Title: Plasmodium falciparum PF3D7_1402500 Ribosomal protein S27a, putative

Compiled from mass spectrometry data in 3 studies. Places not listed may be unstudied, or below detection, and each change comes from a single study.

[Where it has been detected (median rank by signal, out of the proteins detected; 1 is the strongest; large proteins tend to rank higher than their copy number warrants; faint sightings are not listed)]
asexual blood stage (Plasmodium falciparum with Homo sapiens)	rank 960 of 5900 (1 study)
cultured cells	rank 1500 of 3500 (1 study)
gametocytes	rank 2700 of 4700 (1 study)

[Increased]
Plasmodium falciparum IGP2 gametocytes in cultured human red blood cells; DPL deletion vs wild type, day 9: 1.9-fold (n=4)

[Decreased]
Plasmodium falciparum gametocytes in cultured human red blood cells; GD1 knockout vs wild type, day 5: 2.1-fold (n=5)